5571204 (Fibronectin type-III domain-containing protein), Aedes aegypti

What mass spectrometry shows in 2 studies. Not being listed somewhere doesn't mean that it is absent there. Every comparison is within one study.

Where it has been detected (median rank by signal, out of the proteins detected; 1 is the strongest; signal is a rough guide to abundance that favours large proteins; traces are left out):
• Aag-2 cells (Aedes aegypti with Chikungunya virus) [#360 of 1300 (1 study)]
• Aag-2 cells [#390 of 1400 (1 study)]
• testis (Aedes aegypti with Wolbachia pipientis) [#1600 of 2400 (1 study)]